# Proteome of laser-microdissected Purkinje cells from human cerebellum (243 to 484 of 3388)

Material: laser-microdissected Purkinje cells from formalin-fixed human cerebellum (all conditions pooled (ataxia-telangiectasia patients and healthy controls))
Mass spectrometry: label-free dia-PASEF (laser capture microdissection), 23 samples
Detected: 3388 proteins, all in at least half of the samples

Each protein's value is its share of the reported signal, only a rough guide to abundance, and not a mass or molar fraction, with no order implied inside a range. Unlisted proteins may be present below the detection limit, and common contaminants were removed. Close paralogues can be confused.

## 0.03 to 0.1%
symbol,protein_name
ACAT1,"Acetyl-CoA acetyltransferase, mitochondrial"
ACOT7,Cytosolic acyl coenzyme A thioester hydrolase
ACP1,Low molecular weight phosphotyrosine protein phosphatase
ACTBL2,Beta-actin-like protein 2
ACTR1A,Alpha-centractin
ACTR2,Actin-related protein 2
ACTR3,Actin-related protein 3
ACYP2,Acylphosphatase-2
ADD3,Gamma-adducin
AFG3L2,Mitochondrial inner membrane m-AAA protease component AFG3L2
AHCY,Adenosylhomocysteinase
AKR1B1,Aldo-keto reductase family 1 member B1
ALDH5A1,"Succinate-semialdehyde dehydrogenase, mitochondrial"
ALDH6A1,"Methylmalonate-semialdehyde/malonate-semialdehyde dehydrogenase [acylating], mitochondrial"
ALDH7A1,Alpha-aminoadipic semialdehyde dehydrogenase
ALDH9A1,4-trimethylaminobutyraldehyde dehydrogenase
ANK2,Ankyrin-2
ANXA2,Annexin A2
ANXA7,Annexin A7
AP2B1,AP-2 complex subunit beta
APMAP,Adipocyte plasma membrane-associated protein
ARF4,ADP-ribosylation factor 4
ARF5,ADP-ribosylation factor 5
ARG1,Arginase-1
ARHGAP26,Rho GTPase-activating protein 26
ARHGEF33,Rho guanine nucleotide exchange factor 33
ATP1A1,Sodium/potassium-transporting ATPase subunit alpha-1
ATP1B2,Sodium/potassium-transporting ATPase subunit beta-2
ATP5ME,"ATP synthase F(0) complex subunit e, mitochondrial"
ATP5PD,"ATP synthase peripheral stalk subunit d, mitochondrial"
ATP6V0A1,V-type proton ATPase 116 kDa subunit a 1
ATP6V1D,V-type proton ATPase subunit D
ATP6V1E1,V-type proton ATPase subunit E 1
AUH,"Methylglutaconyl-CoA hydratase, mitochondrial"
AZGP1,Zinc-alpha-2-glycoprotein
BCAN,Brevican core protein
CADPS,Calcium-dependent secretion activator 1
CAMK2A,Calcium/calmodulin-dependent protein kinase type II subunit alpha
CAPZA2,F-actin-capping protein subunit alpha-2
CCT2,T-complex protein 1 subunit beta
CCT5,T-complex protein 1 subunit epsilon
CCT7,T-complex protein 1 subunit eta
CD47,Leukocyte surface antigen CD47
CDK5,Cyclin-dependent kinase 5
COPA,Coatomer subunit alpha
CORO1B,Coronin-1B
COTL1,Coactosin-like protein
COX4I1,"Cytochrome c oxidase subunit 4 isoform 1, mitochondrial"
COX6B1,Cytochrome c oxidase subunit 6B1
COX7A2,"Cytochrome c oxidase subunit 7A2, mitochondrial"
CPNE3,Copine-3
CRYAB,Alpha-crystallin B chain
CRYL1,Lambda-crystallin homolog
CSDE1,Cold shock domain-containing protein E1
CYCS,Cytochrome c
CYFIP2,Cytoplasmic FMR1-interacting protein 2
DAO,D-amino-acid oxidase
DARS1,"Aspartate--tRNA ligase, cytoplasmic"
DCTN2,Dynactin subunit 2
DDX1,ATP-dependent RNA helicase DDX1
DDX17,Probable ATP-dependent RNA helicase DDX17
DLAT,"Dihydrolipoyllysine-residue acetyltransferase component of pyruvate dehydrogenase complex, mitochondrial"
DNM3,Dynamin-3
DPYSL3,Dihydropyrimidinase-related protein 3
ECHS1,"Enoyl-CoA hydratase, mitochondrial"
EEF1D,Elongation factor 1-delta
EIF5A,Eukaryotic translation initiation factor 5A-1
ELAVL1,ELAV-like protein 1
ELAVL3,ELAV-like protein 3
ENOPH1,Enolase-phosphatase E1
EPB41L3,Band 4.1-like protein 3
EPHX1,Epoxide hydrolase 1
ETFA,"Electron transfer flavoprotein subunit alpha, mitochondrial"
ETFB,Electron transfer flavoprotein subunit beta
FABP3,"Fatty acid-binding protein, heart"
FARSA,Phenylalanine--tRNA ligase alpha subunit
FASN,Fatty acid synthase
FBXO2,F-box only protein 2
FUS,RNA-binding protein FUS
GANAB,Neutral alpha-glucosidase AB
GET3,ATPase GET3
GLG1,Golgi apparatus protein 1
GLO1,Lactoylglutathione lyase
GLS,"Glutaminase kidney isoform, mitochondrial"
GNB1,Guanine nucleotide-binding protein G(I)/G(S)/G(T) subunit beta-1
GNG12,Guanine nucleotide-binding protein G(I)/G(S)/G(O) subunit gamma-12
GPD2,"Glycerol-3-phosphate dehydrogenase, mitochondrial"
GPR37L1,G-protein coupled receptor 37-like 1
HADHB,"Trifunctional enzyme subunit beta, mitochondrial"
HAGH,"Hydroxyacylglutathione hydrolase, mitochondrial"
HINT1,Adenosine 5'-monophosphoramidase HINT1
HMGB1,High mobility group protein B1
HNRNPD,Heterogeneous nuclear ribonucleoprotein D0
HNRNPDL,Heterogeneous nuclear ribonucleoprotein D-like
HNRNPH3,Heterogeneous nuclear ribonucleoprotein H3
HNRNPL,Heterogeneous nuclear ribonucleoprotein L
HNRNPM,Heterogeneous nuclear ribonucleoprotein M
HNRNPR,Heterogeneous nuclear ribonucleoprotein R
HSD17B10,3-hydroxyacyl-CoA dehydrogenase type-2
HSP90B1,Endoplasmin
HSPA12A,Heat shock 70 kDa protein 12A
HSPA1A/HSPA1B,Heat shock 70 kDa protein 1A
HSPB1,Heat shock protein beta-1
IDH2,"Isocitrate dehydrogenase [NADP], mitochondrial"
IDH3B,"Isocitrate dehydrogenase [NAD] subunit beta, mitochondrial"
IDH3G,"Isocitrate dehydrogenase [NAD] subunit gamma, mitochondrial"
IGHG1,Immunoglobulin heavy constant gamma 1
JUP,Junction plakoglobin
KIF2A,Kinesin-like protein KIF2A
KIF3B,Kinesin-like protein KIF3B
KPNB1,Importin subunit beta-1
LANCL1,Glutathione S-transferase LANCL1
LYZ,Lysozyme C
MAP1B,Microtubule-associated protein 1B
MDH1,"Malate dehydrogenase, cytoplasmic"
ME3,"NADP-dependent malic enzyme, mitochondrial"
MYEF2,Myelin expression factor 2
MYL12B/MYL12A,Myosin regulatory light chain 12B
MYL6,Myosin light polypeptide 6
MYO5A,Unconventional myosin-Va
NDUFA6,NADH dehydrogenase [ubiquinone] 1 alpha subcomplex subunit 6
NDUFS5,NADH dehydrogenase [ubiquinone] iron-sulfur protein 5
NDUFV1,"NADH dehydrogenase [ubiquinone] flavoprotein 1, mitochondrial"
NDUFV2,"NADH dehydrogenase [ubiquinone] flavoprotein 2, mitochondrial"
NFASC,Neurofascin
NIPSNAP2,Protein NipSnap homolog 2
NPEPPS,Puromycin-sensitive aminopeptidase
NPM1,Nucleophosmin
NUDT21,Cleavage and polyadenylation specificity factor subunit 5
OGDHL,"2-oxoglutarate dehydrogenase-like, mitochondrial"
OLA1,Obg-like ATPase 1
PABPC1,Polyadenylate-binding protein 1
PACSIN1,Protein kinase C and casein kinase substrate in neurons protein 1
PDE1B,"Dual specificity calcium/calmodulin-dependent 3',5'-cyclic nucleotide phosphodiesterase 1B"
PDHB,"Pyruvate dehydrogenase E1 component subunit beta, mitochondrial"
PDXP,Chronophin
PGAM1,Phosphoglycerate mutase 1
PGD,"6-phosphogluconate dehydrogenase, decarboxylating"
PNN,Pinin
PPP2R1A,Serine/threonine-protein phosphatase 2A 65 kDa regulatory subunit A alpha isoform
PRKDC,DNA-dependent protein kinase catalytic subunit
PRMT1,Protein arginine N-methyltransferase 1
PRPSAP1,Phosphoribosyl pyrophosphate synthase-associated protein 1
PSAP,Prosaposin
PSMA1,Proteasome subunit alpha type-1
PSMA4,Proteasome subunit alpha type-4
PSMB1,Proteasome subunit beta type-1
PSMB6,Proteasome subunit beta type-6
PSMC1,26S proteasome regulatory subunit 4
PSMC3,26S proteasome regulatory subunit 6A
PSMD11,26S proteasome non-ATPase regulatory subunit 11
PSPC1,Paraspeckle component 1
PVALB,Parvalbumin alpha
QARS1,Glutamine--tRNA ligase
QDPR,Dihydropteridine reductase
QKI,KH domain-containing RNA-binding protein QKI
RAB10,Ras-related protein Rab-10
RAB11B,Ras-related protein Rab-11B
RAB2A,Ras-related protein Rab-2A
RAB33B,Ras-related protein Rab-33B
RAB5A,Ras-related protein Rab-5A
RACK1,Small ribosomal subunit protein RACK1
RARS1,"Arginine--tRNA ligase, cytoplasmic"
RBMX,"RNA-binding motif protein, X chromosome"
RBP1,Retinol-binding protein 1
RHOA,Transforming protein RhoA
RPL10,Large ribosomal subunit protein uL16
RPL11,Large ribosomal subunit protein uL5
RPL13A,Large ribosomal subunit protein uL13
RPL15,Large ribosomal subunit protein eL15
RPL19,Large ribosomal subunit protein eL19
RPL21,Large ribosomal subunit protein eL21
RPL23A,Large ribosomal subunit protein uL23
RPL26,Large ribosomal subunit protein uL24
RPL28,Large ribosomal subunit protein eL28
RPL30,Large ribosomal subunit protein eL30
RPL32,Large ribosomal subunit protein eL32
RPL35,Large ribosomal subunit protein uL29
RPL35A,Large ribosomal subunit protein eL33
RPL36,Large ribosomal subunit protein eL36
RPL38,Large ribosomal subunit protein eL38
RPL6,Large ribosomal subunit protein eL6
RPL7A,Large ribosomal subunit protein eL8
RPS13,Small ribosomal subunit protein uS15
RPS16,Small ribosomal subunit protein uS9
RPS19,Small ribosomal subunit protein eS19
RPS26,Small ribosomal subunit protein eS26
RPS3A,Small ribosomal subunit protein eS1
RPS5,Small ribosomal subunit protein uS7
RPS6,Small ribosomal subunit protein eS6
RPS7,Small ribosomal subunit protein eS7
RTCB,RNA-splicing ligase RtcB homolog
SAR1B,Small COPII coat GTPase SAR1B
SCRN1,Secernin-1
SDHA,"Succinate dehydrogenase [ubiquinone] flavoprotein subunit, mitochondrial"
SEPTIN7,Septin-7
SEPTIN8,Septin-8
SET,Protein SET
SFPQ,"Splicing factor, proline- and glutamine-rich"
SIRT2,NAD-dependent protein deacetylase sirtuin-2
SLC1A3,Excitatory amino acid transporter 1
SLC1A6,Excitatory amino acid transporter 4
SLC25A11,Mitochondrial 2-oxoglutarate/malate carrier protein
SLC25A3,Solute carrier family 25 member 3
SLC25A4,ADP/ATP translocase 1
SMPDL3B,Acid sphingomyelinase-like phosphodiesterase 3b
SNAP91,Clathrin coat assembly protein AP180
SNRPD1,Small nuclear ribonucleoprotein Sm D1
SNRPD2,Small nuclear ribonucleoprotein Sm D2
SNX3,Sorting nexin-3
SOD2,"Superoxide dismutase [Mn], mitochondrial"
SORL1,Sortilin-related receptor
SRSF2,Serine/arginine-rich splicing factor 2
SRSF4,Serine/arginine-rich splicing factor 4
SRSF7,Serine/arginine-rich splicing factor 7
SSBP1,"Single-stranded DNA-binding protein, mitochondrial"
STIP1,Stress-induced-phosphoprotein 1
STX1B,Syntaxin-1B
SUCLA2,"Succinate--CoA ligase [ADP-forming] subunit beta, mitochondrial"
SYN1,Synapsin-1
SYNJ1,Synaptojanin-1
TF,Serotransferrin
THEM6,Protein THEM6
TMED10,Transmembrane emp24 domain-containing protein 10
TMED9,Transmembrane emp24 domain-containing protein 9
TMOD2,Tropomodulin-2
TPM1,Tropomyosin alpha-1 chain
TPM4,Tropomyosin alpha-4 chain
TPPP,Tubulin polymerization-promoting protein
TRAPPC3,Trafficking protein particle complex subunit 3
TRIM2,Tripartite motif-containing protein 2
TXN,Thioredoxin
UBA1,Ubiquitin-like modifier-activating enzyme 1
UQCRC2,"Cytochrome b-c1 complex subunit 2, mitochondrial"
VARS1,Valine--tRNA ligase
VAT1L,Synaptic vesicle membrane protein VAT-1 homolog-like
VCAN,Versican core protein
VDAC2,Non-selective voltage-gated ion channel VDAC2
VPS35,Vacuolar protein sorting-associated protein 35
VSNL1,Visinin-like protein 1
WDR1,WD repeat-containing protein 1
XRCC5,X-ray repair cross-complementing protein 5